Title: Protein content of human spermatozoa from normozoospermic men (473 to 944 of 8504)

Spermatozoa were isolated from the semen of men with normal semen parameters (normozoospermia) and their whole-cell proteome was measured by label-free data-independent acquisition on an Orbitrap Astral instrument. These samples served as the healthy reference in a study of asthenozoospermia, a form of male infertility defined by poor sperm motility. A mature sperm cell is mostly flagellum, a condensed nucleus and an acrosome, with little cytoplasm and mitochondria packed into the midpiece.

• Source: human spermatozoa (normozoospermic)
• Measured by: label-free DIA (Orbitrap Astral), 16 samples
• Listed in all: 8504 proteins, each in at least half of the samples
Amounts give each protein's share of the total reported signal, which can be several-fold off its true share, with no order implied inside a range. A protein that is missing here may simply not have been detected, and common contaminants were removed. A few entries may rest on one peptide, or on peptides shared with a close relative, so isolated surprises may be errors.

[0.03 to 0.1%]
• AAAS Aladin
• ABHD16A Phosphatidylserine lipase ABHD16A
• ABTB2 Ankyrin repeat and BTB/POZ domain-containing protein 2
• ACADVL Very long-chain specific acyl-CoA dehydrogenase, mitochondrial
• ACTL9 Actin-like protein 9
• ACTN1 Alpha-actinin-1
• ACTR1A Alpha-centractin
• AGRN Agrin
• AK8 Adenylate kinase 8
• ANXA1 Annexin A1
• ANXA2 Annexin A2
• ARL8B ADP-ribosylation factor-like protein 8B
• ART3 Ecto-ADP-ribosyltransferase 3
• ASAH1 Acid ceramidase
• AZGP1 Zinc-alpha-2-glycoprotein
• BAG5 BAG family molecular chaperone regulator 5
• BAG6 Large proline-rich protein BAG6
• BANF2 Barrier-to-autointegration factor-like protein
• BLVRB Flavin reductase (NADPH)
• BPIFA3 BPI fold-containing family A member 3
• CCDC63 Coiled-coil domain-containing protein 63
• CLTCL1 Clathrin heavy chain 2
• CLXN Calaxin
• CNIH4 Protein cornichon homolog 4
• COPA Coatomer subunit alpha
• CORO1B Coronin-1B
• COX7C Cytochrome c oxidase subunit 7C, mitochondrial
• CPVL Probable serine carboxypeptidase CPVL
• CRYAB Alpha-crystallin B chain
• CSE1L Exportin-2
• CSNK2B Casein kinase II subunit beta
• CTSF Cathepsin F
• CUL3 Cullin-3
• CUTC Copper homeostasis protein cutC homolog
• CYB5R3 NADH-cytochrome b5 reductase 3
• CYLC2 Cylicin-2
• DEFB105A Beta-defensin 105
• DIABLO Diablo IAP-binding mitochondrial protein
• DNAI1 Dynein axonemal intermediate chain 1
• DNAI2 Dynein axonemal intermediate chain 2
• DNAJA4 DnaJ homolog subfamily A member 4
• DNAJB13 DnaJ homolog subfamily B member 13
• DNAJC11 DnaJ homolog subfamily C member 11
• DPCD Protein DPCD
• DSTN Destrin
• DYNLT2 Dynein light chain Tctex-type protein 2
• ECI2 Enoyl-CoA delta isomerase 2
• EIF6 Eukaryotic translation initiation factor 6
• ELOB Elongin-B
• ERGIC1 Endoplasmic reticulum-Golgi intermediate compartment protein 1
• ESD S-formylglutathione hydrolase
• FHL1 Four and a half LIM domains protein 1
• FKBP4 Peptidyl-prolyl cis-trans isomerase FKBP4
• G6PD Glucose-6-phosphate 1-dehydrogenase
• GARS1 Glycine--tRNA ligase
• GFPT2 Glutamine--fructose-6-phosphate aminotransferase [isomerizing] 2
• GLB1L Beta-galactosidase-1-like protein
• GLRX3 Glutaredoxin-3
• GNB2 Guanine nucleotide-binding protein G(I)/G(S)/G(T) subunit beta-2
• GOT1 Aspartate aminotransferase, cytoplasmic
• GRHPR Glyoxylate reductase/hydroxypyruvate reductase
• HAGH Hydroxyacylglutathione hydrolase, mitochondrial
• HEATR5A HEAT repeat-containing protein 5A
• HPRT1 Hypoxanthine-guanine phosphoribosyltransferase
• HSPA4L Heat shock 70 kDa protein 4L
• HSPA9 Stress-70 protein, mitochondrial
• IARS1 Isoleucine--tRNA ligase, cytoplasmic
• IDE Insulin-degrading enzyme
• IDH3B Isocitrate dehydrogenase [NAD] subunit beta, mitochondrial
• ISOC2 Isochorismatase domain-containing protein 2
• IZUMO2 Izumo sperm-egg fusion protein 2
• IZUMO3 Izumo sperm-egg fusion protein 3
• KPNA2 Importin subunit alpha-1
• KPNB1 Importin subunit beta-1
• LIPG Endothelial lipase
• LIPI Lipase member I
• LYPLA1 Acyl-protein thioesterase 1
• MAD2L1 Mitotic spindle assembly checkpoint protein MAD2A
• MAL2 Protein MAL2
• MARS1 Methionine--tRNA ligase, cytoplasmic
• MDH1 Malate dehydrogenase, cytoplasmic
• ME2 NAD-dependent malic enzyme, mitochondrial
• MIA3 Transport and Golgi organization protein 1 homolog
• MLF1 Myeloid leukemia factor 1
• MPST 3-mercaptopyruvate sulfurtransferase
• MYADM Myeloid-associated differentiation marker
• MYG1 MYG1 exonuclease
• MYL6 Myosin light polypeptide 6
• NARS1 Asparagine--tRNA ligase, cytoplasmic
• NDUFS1 NADH-ubiquinone oxidoreductase 75 kDa subunit, mitochondrial
• NRDC Nardilysin
• NUP205 Nuclear pore complex protein Nup205
• NUP210 Nuclear pore membrane glycoprotein 210
• NUP54 Nucleoporin p54
• ODAD2 Outer dynein arm-docking complex subunit 2
• OLFM4 Olfactomedin-4
• OPLAH 5-oxoprolinase
• PAFAH1B3 Platelet-activating factor acetylhydrolase IB subunit alpha1
• PATE1 Prostate and testis expressed protein 1
• PCYOX1 Prenylcysteine oxidase 1
• PCYT2 Ethanolamine-phosphate cytidylyltransferase
• PDIA4 Protein disulfide-isomerase A4
• PEX11B Peroxisomal membrane protein 11B
• PGP Glycerol-3-phosphate phosphatase
• PPIB Peptidyl-prolyl cis-trans isomerase B
• PRMT5 Protein arginine N-methyltransferase 5
• PRSS54 Inactive serine protease 54
• PRXL2A Peroxiredoxin-like 2A
• PSMB5 Proteasome subunit beta type-5
• PSMB7 Proteasome subunit beta type-7
• PSMC1 26S proteasome regulatory subunit 4
• PSMC3 26S proteasome regulatory subunit 6A
• PSMC4 26S proteasome regulatory subunit 6B
• PSMD1 26S proteasome non-ATPase regulatory subunit 1
• PSMD5 26S proteasome non-ATPase regulatory subunit 5
• PSMD6 26S proteasome non-ATPase regulatory subunit 6
• PSMD7 26S proteasome non-ATPase regulatory subunit 7
• PSME4 Proteasome activator complex subunit 4
• PYGB Glycogen phosphorylase, brain form
• RAB14 Ras-related protein Rab-14
• RAB5A Ras-related protein Rab-5A
• RAB7A Ras-related protein Rab-7a
• RAC1 Ras-related C3 botulinum toxin substrate 1
• RACK1 Small ribosomal subunit protein RACK1
• RARS1 Arginine--tRNA ligase, cytoplasmic
• REEP5 Receptor expression-enhancing protein 5
• RNPEP Aminopeptidase B
• RPL6 Large ribosomal subunit protein eL6
• RPLP2 Large ribosomal subunit protein P2
• RPS3 Small ribosomal subunit protein uS3
• RPS3A Small ribosomal subunit protein eS1
• RPS5 Small ribosomal subunit protein uS7
• RPSA Small ribosomal subunit protein uS2
• S100A9 Protein S100-A9
• SAR1A Small COPII coat GTPase SAR1A
• SEPTIN4 Septin-4
• SFN 14-3-3 protein sigma
• SLC25A1 Tricarboxylate transport protein, mitochondrial
• SLC25A11 Mitochondrial 2-oxoglutarate/malate carrier protein
• SLC2A14 Solute carrier family 2, facilitated glucose transporter member 14
• SLC39A3 Zinc transporter ZIP3
• SLCO6A1 Solute carrier organic anion transporter family member 6A1
• SMPD4 Sphingomyelin phosphodiesterase 4
• SPATA32 Spermatogenesis-associated protein 32
• SPATA6 Spermatogenesis-associated protein 6
• SPMIP5 Sperm-associated microtubule inner protein 5
• SYNGR4 Synaptogyrin-4
• TBL2 Transducin beta-like protein 2
• TECR Very-long-chain enoyl-CoA reductase
• TMCO2 Transmembrane and coiled-coil domain-containing protein 2
• TMED4 Transmembrane emp24 domain-containing protein 4
• TRAF3 TNF receptor-associated factor 3
• TRIM42 Tripartite motif-containing protein 42
• TSKS Testis-specific serine kinase substrate
• TSSK6 Testis-specific serine/threonine-protein kinase 6
• TUBB Tubulin beta chain
• TXNL1 Thioredoxin-like protein 1
• UMOD Uromodulin
• UQCRFS1 Cytochrome b-c1 complex subunit Rieske, mitochondrial
• UQCRH Cytochrome b-c1 complex subunit 6, mitochondrial
• USO1 General vesicular transport factor p115
• USP14 Ubiquitin carboxyl-terminal hydrolase 14
• USP5 Ubiquitin carboxyl-terminal hydrolase 5
• VAPA Vesicle-associated membrane protein-associated protein A
• VAT1 Synaptic vesicle membrane protein VAT-1 homolog
• VKORC1L1 Vitamin K epoxide reductase complex subunit 1-like protein 1
• WFDC8 WAP four-disulfide core domain protein 8
• XPNPEP1 Xaa-Pro aminopeptidase 1
• YWHAG 14-3-3 protein gamma

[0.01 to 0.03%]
• AARS1 Alanine--tRNA ligase, cytoplasmic
• ACAA2 3-ketoacyl-CoA thiolase, mitochondrial
• ACAD8 Isobutyryl-CoA dehydrogenase, mitochondrial
• ACAD9 Complex I assembly factor ACAD9, mitochondrial
• ACOT13 Acyl-coenzyme A thioesterase 13
• ACSL3 Fatty acid CoA ligase Acsl3
• ACTG1 Actin, cytoplasmic 2
• ADAM32 Disintegrin and metalloproteinase domain-containing protein 32
• ADGB Androglobin
• AFG3L2 Mitochondrial inner membrane m-AAA protease component AFG3L2
• AGR3 Anterior gradient protein 3
• AIFM1 Apoptosis-inducing factor 1, mitochondrial
• AIMP2 Aminoacyl tRNA synthase complex-interacting multifunctional protein 2
• AK9 Adenylate kinase 9
• ALDH1A3 Retinaldehyde dehydrogenase 3
• AP2A1 AP-2 complex subunit alpha-1
• AP2B1 AP-2 complex subunit beta
• APOD Apolipoprotein D
• APOO MICOS complex subunit MIC26
• ARF6 ADP-ribosylation factor 6
• ARL3 ADP-ribosylation factor-like protein 3
• ARMT1 Damage-control phosphatase ARMT1
• ATAD1 Outer mitochondrial transmembrane helix translocase
• ATP1A1 Sodium/potassium-transporting ATPase subunit alpha-1
• ATP1A3 Sodium/potassium-transporting ATPase subunit alpha-3
• ATP2A2 Sarcoplasmic/endoplasmic reticulum calcium ATPase 2
• ATP5ME ATP synthase F(0) complex subunit e, mitochondrial
• ATP5MF ATP synthase F(0) complex subunit f, mitochondrial
• ATP5MK ATP synthase F(0) complex subunit k, mitochondrial
• ATP6V1A V-type proton ATPase catalytic subunit A
• ATP6V1E2 V-type proton ATPase subunit E 2
• BOD1L2 Biorientation of chromosomes in cell division protein 1-like 2
• BSG Basigin
• C17orf75 Protein Njmu-R1
• CAP1 Adenylyl cyclase-associated protein 1
• CAPZA1 F-actin-capping protein subunit alpha-1
• CAPZA2 F-actin-capping protein subunit alpha-2
• CBR1 Carbonyl reductase [NADPH] 1
• CBY2 Protein chibby homolog 2
• CCDC81 Coiled-coil domain-containing protein 81
• CDRT15 CMT1A duplicated region transcript 15 protein
• CFAP161 Cilia- and flagella-associated protein 161
• CFAP410 Cilia- and flagella-associated protein 410
• CFAP45 Cilia- and flagella-associated protein 45
• CFAP57 Cilia- and flagella-associated protein 57
• CFAP70 Cilia- and flagella-associated protein 70
• CHID1 Chitinase domain-containing protein 1
• CIMIP2C Ciliary microtubule inner protein 2C
• CLMN Calmin
• CLTA Clathrin light chain A
• CMBL Carboxymethylenebutenolidase homolog
• CMTM1 CKLF-like MARVEL transmembrane domain-containing protein 1
• COPB1 Coatomer subunit beta
• COPS4 COP9 signalosome complex subunit 4
• CPNE8 Copine-8
• CSNK1G3 Casein kinase I isoform gamma-3
• CST3 Cystatin-C
• CT83 Kita-kyushu lung cancer antigen 1
• CTSD Cathepsin D
• DCDC2C Doublecortin domain-containing protein 2C
• DCTN1 Dynactin subunit 1
• DCTN2 Dynactin subunit 2
• DDB1 DNA damage-binding protein 1
• DDT D-dopachrome decarboxylase
• DEFB106A Beta-defensin 106
• DHRS7 Dehydrogenase/reductase SDR family member 7
• DNAH10 Dynein axonemal heavy chain 10
• DNAH12 Dynein axonemal heavy chain 12
• DNAH6 Dynein axonemal heavy chain 6
• DNAJA2 DnaJ homolog subfamily A member 2
• DNAJB1 DnaJ homolog subfamily B member 1
• DNAJB11 DnaJ homolog subfamily B member 11
• DNAL4 Dynein axonemal light chain 4
• DPP7 Dipeptidyl peptidase 2
• DYNLRB2 Dynein light chain roadblock-type 2
• ECM1 Extracellular matrix protein 1
• EDDM3B Epididymal secretory protein E3-beta
• EEF1B2 Elongation factor 1-beta
• EFCAB6 EF-hand calcium-binding domain-containing protein 6
• EFHB EF-hand domain-containing family member B
• EIF2S1 Eukaryotic translation initiation factor 2 subunit 1
• EIF3C Eukaryotic translation initiation factor 3 subunit C
• EIF3E Eukaryotic translation initiation factor 3 subunit E
• ELAPOR1 Endosome/lysosome-associated apoptosis and autophagy regulator 1
• ENKUR Enkurin
• EPHX2 Bifunctional epoxide hydrolase 2
• EPRS1 Bifunctional glutamate/proline--tRNA ligase
• ERG28 Ergosterol biosynthetic protein 28 homolog
• ERLIN1 Erlin-1
• ETF1 Eukaryotic peptide chain release factor subunit 1
• FAF2 FAS-associated factor 2
• FAHD2A Oxaloacetate tautomerase FAHD2A, mitochondrial
• FAM162A Protein FAM162A
• FAM209A Protein FAM209A
• FAM24A Protein FAM24A
• FARSA Phenylalanine--tRNA ligase alpha subunit
• FARSB Phenylalanine--tRNA ligase beta subunit
• FKBP5 Peptidyl-prolyl cis-trans isomerase FKBP5
• FLNB Filamin-B
• FLOT1 Flotillin-1
• FTMT Ferritin, mitochondrial
• G6PC3 Glucose-6-phosphatase 3
• GARIN6 Golgi-associated RAB2 interactor protein 6
• GATD3 Glutamine amidotransferase-like class 1 domain-containing protein 3, mitochondrial
• GCN1 Stalled ribosome sensor GCN1
• GDI2 Rab GDP dissociation inhibitor beta
• GEMIN4 Gem-associated protein 4
• GET3 ATPase GET3
• GFUS GDP-L-fucose synthase
• GGT1 Glutathione hydrolase 1 proenzyme
• GLIPR1L1 GLIPR1-like protein 1
• GMPPB Mannose-1-phosphate guanylyltransferase catalytic subunit beta
• GNA13 Guanine nucleotide-binding protein subunit alpha-13
• GNPAT Dihydroxyacetone phosphate acyltransferase
• GPC1 Glypican-1
• GPX1 Glutathione peroxidase 1
• GSTO1 Glutathione S-transferase omega-1
• H1-4 Histone H1.4
• H1-6 Histone H1t
• H2AX Histone H2AX
• HDAC6 Protein deacetylase HDAC6
• HDDC2 5'-deoxynucleotidase HDDC2
• HINT2 Adenosine 5'-monophosphoramidase HINT2
• HMOX2 Heme oxygenase 2
• HVCN1 Voltage-gated hydrogen channel 1
• HYDIN Hydrocephalus-inducing protein homolog
• IDH1 Isocitrate dehydrogenase [NADP] cytoplasmic
• IDH2 Isocitrate dehydrogenase [NADP], mitochondrial
• IQGAP1 Ras GTPase-activating-like protein IQGAP1
• KARS1 Lysine--tRNA ligase
• KLHL10 Kelch-like protein 10
• KLK2 Kallikrein-2
• KMT2D Histone-lysine N-methyltransferase 2D
• KPNA3 Importin subunit alpha-4
• LARS1 Leucine--tRNA ligase, cytoplasmic
• LDHB L-lactate dehydrogenase B chain
• LPL Lipoprotein lipase
• LRRCC1 Leucine-rich repeat and coiled-coil domain-containing protein 1
• LZTFL1 Leucine zipper transcription factor-like protein 1
• MAOA Amine oxidase [flavin-containing] A
• MFGE8 Lactadherin
• MGST2 Microsomal glutathione S-transferase 2
• MLEC Malectin
• MOGS Mannosyl-oligosaccharide glucosidase
• MPC1L Mitochondrial pyruvate carrier 1-like protein
• MPC2 Mitochondrial pyruvate carrier 2
• MPI Mannose-6-phosphate isomerase
• MROH2B Maestro heat-like repeat-containing protein family member 2B
• MT-ATP6 ATP synthase F(0) complex subunit a
• MT-ATP8 ATP synthase F(0) complex subunit 8
• MTX1 Metaxin-1
• MYCBP c-Myc-binding protein
• MYH11 Myosin-11
• MYL12B/MYL12A Myosin regulatory light chain 12B
• NAPA Alpha-soluble NSF attachment protein
• NCSTN Nicastrin
• NDC1 Nucleoporin NDC1
• NDUFA10 NADH dehydrogenase [ubiquinone] 1 alpha subcomplex subunit 10, mitochondrial
• NDUFA13 NADH dehydrogenase [ubiquinone] 1 alpha subcomplex subunit 13
• NDUFA9 NADH dehydrogenase [ubiquinone] 1 alpha subcomplex subunit 9, mitochondrial
• NDUFAB1 Acyl carrier protein, mitochondrial
• NDUFB11 NADH dehydrogenase [ubiquinone] 1 beta subcomplex subunit 11, mitochondrial
• NDUFB3 NADH dehydrogenase [ubiquinone] 1 beta subcomplex subunit 3
• NDUFB4 NADH dehydrogenase [ubiquinone] 1 beta subcomplex subunit 4
• NDUFC2 NADH dehydrogenase [ubiquinone] 1 subunit C2
• NDUFS2 NADH dehydrogenase [ubiquinone] iron-sulfur protein 2, mitochondrial
• NDUFS7 NADH dehydrogenase [ubiquinone] iron-sulfur protein 7, mitochondrial
• NFS1 Cysteine desulfurase
• NGLY1 Peptide-N(4)-(N-acetyl-beta-glucosaminyl)asparagine amidase
• NIT1 Deaminated glutathione amidase
• NUCB2 Nucleobindin-2
• NUP188 Nucleoporin NUP188
• NUP35 Nucleoporin NUP35
• NUP98 Nuclear pore complex protein Nup98-Nup96
• ODAD4 Outer dynein arm-docking complex subunit 4
• PA2G4 Proliferation-associated protein 2G4
• PATE3 Prostate and testis expressed protein 3
• PCBP1 Poly(rC)-binding protein 1
• PCMT1 Protein-L-isoaspartate(D-aspartate) O-methyltransferase
• PDCD6IP Programmed cell death 6-interacting protein
• PFN3 Profilin-3
• PGAM1 Phosphoglycerate mutase 1
• PGAM2 Phosphoglycerate mutase 2
• PGAM5 Serine/threonine-protein phosphatase PGAM5, mitochondrial
• PITRM1 Presequence protease, mitochondrial
• PLA2G6 85/88 kDa calcium-independent phospholipase A2
• PMFBP1 Polyamine-modulated factor 1-binding protein 1
• POR NADPH--cytochrome P450 reductase
• PPA2 Inorganic pyrophosphatase 2, mitochondrial
• PPP1CB Serine/threonine-protein phosphatase PP1-beta catalytic subunit
• PPP2CA Serine/threonine-protein phosphatase 2A catalytic subunit alpha isoform
• PPP3CB Serine/threonine-protein phosphatase 2B catalytic subunit beta isoform
• PPP4R1 Serine/threonine-protein phosphatase 4 regulatory subunit 1
• PPP6C Serine/threonine-protein phosphatase 6 catalytic subunit
• PRM2 Protamine-2
• PRSS8 Prostasin
• PSMA6 Proteasome subunit alpha type-6
• PSMA8 Proteasome subunit alpha-type 8
• PSMB6 Proteasome subunit beta type-6
• PSMC5 26S proteasome regulatory subunit 8
• PSMC6 26S proteasome regulatory subunit 10B
• PSMD12 26S proteasome non-ATPase regulatory subunit 12
• PSMD8 26S proteasome non-ATPase regulatory subunit 8
• PSME1 Proteasome activator complex subunit 1
• PTGES3 Prostaglandin E synthase 3
• PTPA Serine/threonine-protein phosphatase 2A activator
• PTPMT1 Phosphatidylglycerophosphatase and protein-tyrosine phosphatase 1
• QARS1 Glutamine--tRNA ligase
• RAB11B Ras-related protein Rab-11B
• RAB27A Ras-related protein Rab-27A
• RAB28 Ras-related protein Rab-28
• RAB2B Ras-related protein Rab-2B
• RAB6B Ras-related protein Rab-6B
• RABAC1 Prenylated Rab acceptor protein 1
• RCN2 Reticulocalbin-2
• RDX Radixin
• RER1 Protein RER1
• RPL12 Large ribosomal subunit protein uL11
• RPL14 Large ribosomal subunit protein eL14
• RPL18 Large ribosomal subunit protein eL18
• RPL22 Large ribosomal subunit protein eL22
• RPL4 Large ribosomal subunit protein uL4
• RPL7 Large ribosomal subunit protein uL30
• RPS12 Small ribosomal subunit protein eS12
• RPS13 Small ribosomal subunit protein uS15
• RPS14 Small ribosomal subunit protein uS11
• RPS15A Small ribosomal subunit protein uS8
• RPS18 Small ribosomal subunit protein uS13
• RPS25 Small ribosomal subunit protein eS25
• RPS4X Small ribosomal subunit protein eS4, X isoform
• RPS6 Small ribosomal subunit protein eS6
• S100A11 Protein S100-A11
• SAMM50 Sorting and assembly machinery component 50 homolog
• SCAMP4 Secretory carrier-associated membrane protein 4
• SEC61A2 Protein transport protein Sec61 subunit alpha isoform 2
• SEC63 Translocation protein SEC63 homolog
• SEPTIN10 Septin-10
• SEPTIN11 Septin-11
• SEPTIN12 Septin-12
• SEPTIN7 Septin-7
• SERPINA5 Plasma serine protease inhibitor
• SH3GLB1 Endophilin-B1
• SLC25A13 Electrogenic aspartate/glutamate antiporter SLC25A13, mitochondrial
• SLC25A20 Mitochondrial carnitine/acylcarnitine carrier protein
• SLC26A8 Testis anion transporter 1
• SND1 Staphylococcal nuclease domain-containing protein 1
• SOD1 Superoxide dismutase [Cu-Zn]
• SPACA7 Sperm acrosome-associated protein 7
• SPAG4 Sperm-associated antigen 4 protein
• SPATA19 Spermatogenesis-associated protein 19, mitochondrial
• SPATA31H1 Spermatogenesis-associated protein 31H1
• SPATC1 Speriolin
• SPINK2 Serine protease inhibitor Kazal-type 2
• SPINT3 Kunitz-type protease inhibitor 3
• SPMIP4 Sperm-associated microtubule inner protein 4
• SPMIP7 Protein SPMIP7
• SPMIP9 Protein SPMIP9
• SPRYD7 SPRY domain-containing protein 7
• SSR4 Translocon-associated protein subunit delta
• STIP1 Stress-induced-phosphoprotein 1
• STK39 STE20/SPS1-related proline-alanine-rich protein kinase
• STOML2 Stomatin-like protein 2, mitochondrial
• STT3B Dolichyl-diphosphooligosaccharide--protein glycosyltransferase subunit STT3B
• SULT2B1 Sulfotransferase 2B1
• SYNGR2 Synaptogyrin-2
• TEKTIP1 Tektin bundle-interacting protein 1
• TEX44 Testis-expressed protein 44
• TIMP1 Metalloproteinase inhibitor 1
• TKFC Triokinase/FMN cyclase
• TKTL1 Transketolase-like protein 1
• TM9SF2 Transmembrane 9 superfamily member 2
• TM9SF3 Transmembrane 9 superfamily member 3
• TMCO5A Transmembrane and coiled-coil domain-containing protein 5A
• TMEM191C Transmembrane protein 191C
• TMEM239 Transmembrane protein 239
• TMEM33 Transmembrane protein 33
• TOMM40 Mitochondrial import receptor subunit TOM40 homolog
• TPT1 Translationally-controlled tumor protein
• TRIM36 E3 ubiquitin-protein ligase TRIM36
• TRIML1 Probable E3 ubiquitin-protein ligase TRIML1
• TSFM Elongation factor Ts, mitochondrial
• TTLL12 Tubulin--tyrosine ligase-like protein 12
• TUBA4A Tubulin alpha-4A chain
• TUFT1 Tuftelin
• UBA6 Ubiquitin-like modifier-activating enzyme 6
• UBE2D2 Ubiquitin-conjugating enzyme E2 D2
• UBR4 E3 ubiquitin-protein ligase UBR4
• UBXN6 UBX domain-containing protein 6
• UCHL1 Ubiquitin carboxyl-terminal hydrolase isozyme L1
• UCHL3 Ubiquitin carboxyl-terminal hydrolase isozyme L3
• UQCR10 Cytochrome b-c1 complex subunit 9
• UQCRB Cytochrome b-c1 complex subunit 7
• USP7 Ubiquitin carboxyl-terminal hydrolase 7
• VAV2 Guanine nucleotide exchange factor VAV2
• VIM Vimentin
• VPS35 Vacuolar protein sorting-associated protein 35
• WARS1 Tryptophan--tRNA ligase, cytoplasmic
• WDR1 WD repeat-containing protein 1
• WDR77 Methylosome protein WDR77
• XPOT Exportin-T
• YARS1 Tyrosine--tRNA ligase, cytoplasmic
• ZMYND12 Zinc finger MYND domain-containing protein 12
• ZPBP2 Zona pellucida-binding protein 2